**Small nuclear ribonucleoprotein Sm D3 (MGAL_10B063693), Mytilus galloprovincialis [A0A8B6HEZ7]**

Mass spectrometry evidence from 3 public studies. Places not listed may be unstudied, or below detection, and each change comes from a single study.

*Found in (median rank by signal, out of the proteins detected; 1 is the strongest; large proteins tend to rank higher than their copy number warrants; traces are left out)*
hemocytes: no. 640 of 1100 (1 study)
gill: no. 1200 of 3600 (1 study)
oocytes: no. 1600 of 2700 (1 study)